**LRRC45 (Leucine-rich repeat-containing protein 45), Homo sapiens**

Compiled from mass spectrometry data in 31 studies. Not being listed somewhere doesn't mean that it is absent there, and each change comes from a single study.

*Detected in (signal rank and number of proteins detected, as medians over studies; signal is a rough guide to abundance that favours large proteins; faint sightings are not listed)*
* MO3.13 cells [rank 680 of 1300 (1 study)]
* nasal epithelium ALI culture (Homo sapiens with Severe acute respiratory syndrome coronavirus 2) [rank 1300 of 4300 (1 study)]
* nasal epithelium ALI culture [rank 1300 of 4300 (1 study)]
* small airway [rank 1600 of 2600 (1 study)]
* HT-29 cells [rank 3700 of 6800 (1 study)]
* U2OS cells [rank 4200 of 8700 (1 study)]
* MAST109 cells [rank 4500 of 8700 (1 study)]
* 22Rv1 cells [rank 4500 of 7300 (1 study)]
* MDA-MB-231 cells [rank 4200 of 6400 (1 study)]
* bone marrow plasma cells [rank 4200 of 5900 (1 study)]
* Mast97 cells [rank 5200 of 8700 (1 study)]
* RKO cells [rank 4700 of 7000 (1 study)]
* SH-SY5Y cells [rank 5200 of 8700 (3 studies, 2300 to 5900)]
* induced pluripotent stem cells [rank 4900 of 7200 (1 study)]
* HMC3 cells [rank 5500 of 8200 (1 study)]
* KCNR cells [rank 5800 of 8700 (1 study)]
* HCT116 cells [rank 6900 of 11000 (1 study)]
* MDA-MB-468 cells [rank 7000 of 11000 (1 study)]
* D283 Med cells [rank 6600 of 9600 (1 study)]
* SK-MEL-28 cells [rank 7100 of 11000 (1 study)]
* LS180 cells [rank 7200 of 11000 (1 study)]
* HEK293 cells [rank 7400 of 11000 (1 study)]
* 1321N1 cells [rank 7500 of 11000 (1 study)]

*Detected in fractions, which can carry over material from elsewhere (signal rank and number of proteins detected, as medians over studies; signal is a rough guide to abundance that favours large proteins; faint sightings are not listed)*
* KE-37 cells, centrosomes [rank 210 of 3000 (1 study)]

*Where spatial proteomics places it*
* cytosol, including cytoskeleton [HCC827 cells, NCI-H322 cells, U251 cells]

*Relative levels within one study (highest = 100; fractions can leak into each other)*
* LCC2 cells 100, MCF7 cells 67, HCC1187 cells 66, SK-BR-3 cells 65, down to HCC1569 cells 44
* MDA-MB-453 cells 100, HCC1937 cells 78, MDA-MB-468 cells 77, HCC1599 cells 58, down to BT-549 cells 51

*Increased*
* cultured human cells (FamC set); Torin plus CK2 inhibitor vs Torin alone: 1.3-fold (n=4)
* FACS-sorted erythroid cells from in vitro differentiation of human CD34+ hematopoietic stem and progenitor cells; late basophilic stage vs proerythroblast/early basophilic stage: 2.9-fold (n=4)

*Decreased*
* primary B cells isolated from human peripheral blood and cultured; EBV infection (2 days) vs uninfected: 1.9-fold (n=3)
* cultured human cells; covalent PIN1 inhibitor CL41 vs DMSO: 1.8-fold (n=2)
* cultured human cells (FamB set); Torin plus ATR inhibitor vs Torin alone: 1.6-fold (n=4)
* laser-microdissected epithelial cells from human fallopian tube lesions and high-grade serous carcinoma; STIL vs FOXJ1-negative epithelium: 3.4-fold (n=8)
* human HCT-116 colon cancer cells; CB039 (24 h) vs DMSO: 3.4-fold (n=4)
* human HCT-116 colon cancer cells; CB093 (24 h) vs DMSO: 2.4-fold (n=4)
* human HEK cells with inducible His-tagged SPG7; doxycycline-induced SPG7 E409Q vs uninduced (DMSO): 1.8-fold (n=5)
* human IMR90 lung fibroblasts; replicative senescent vs proliferative cells: 1.5-fold (n=4)
* human hiPSC-derived Ngn2-induced neurons vs human hiPSCs; Ngn2-induced neurons (18 days) vs hiPSCs: 6.8-fold (n=2)
* H9 human embryonic stem cells differentiating into induced neurons by NGN2 induction; day 1 vs day 0 of neuronal differentiation: 1.3-fold (n=2)
* H9 human embryonic stem cells differentiating into induced neurons by NGN2 induction; day 2 vs day 0 of neuronal differentiation: 1.3-fold (n=2)
* H9 human embryonic stem cells differentiating into induced neurons by NGN2 induction; day 4 vs day 0 of neuronal differentiation: 1.9-fold (n=2)
* H9 human embryonic stem cells differentiating into induced neurons by NGN2 induction; day 6 vs day 0 of neuronal differentiation: 1.7-fold (n=2); this study has 2 more such comparisons
* human NCI-H1944 lung adenocarcinoma cells; IFN-γ (24 h) vs no IFN-γ, both with PTP4A1 siRNA: 1.3-fold (n=3)
* human NCI-H1944 lung adenocarcinoma cells; IFN-γ (48 h) vs no IFN-γ, both with PTP4A1 siRNA: 2-fold (n=3)
* human SH-SY5Y neuroblastoma cells; differentiation for 10 days vs undifferentiated, wild type: 2.2-fold (n=3)

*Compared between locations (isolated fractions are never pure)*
* laser-microdissected epithelial cells from human fallopian tube lesions and high-grade serous carcinoma; FOXJ1-positive vs FOXJ1-negative epithelium: 3.7-fold higher (n=25)

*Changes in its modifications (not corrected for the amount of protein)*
* S661 phosphorylation (Q96CN5): human DLD-1 cells; 10% serum (10 min) vs untreated: 7.5-fold lower (n=4)
* S661 phosphorylation (Q96CN5): human HaCaT cells; 10% serum (10 min) vs untreated: 2.8-fold lower (n=4)
* S661 phosphorylation (Q96CN5): human ML-1 cells; 10% serum (10 min) vs untreated: 4.7-fold lower (n=4)